Title: BMERB domain-containing protein (CELE_Y54G2A.41), Caenorhabditis elegans

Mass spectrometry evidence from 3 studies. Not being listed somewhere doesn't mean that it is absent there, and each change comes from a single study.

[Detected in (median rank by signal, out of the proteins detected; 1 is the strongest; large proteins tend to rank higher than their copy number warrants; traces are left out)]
• whole animal	no. 2800 of 6000 (1 study)

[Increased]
• soluble fraction of lysate from non-synchronized hsp-17 deletion Caenorhabditis elegans heated at 37 °C; added Hsp17 vs no added chaperone: 3.8-fold (n=4)
• whole adult C. elegans worms; day 15 vs day 1 of adulthood, wild type: 12-fold (n=4)

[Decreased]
• whole adult C. elegans worms; day 5 vs day 1 of adulthood, wild type: 2-fold (n=4)
• whole adult C. elegans worms; daf-2(e1370) vs wild type, both at day 15 of adulthood: 16-fold (n=4)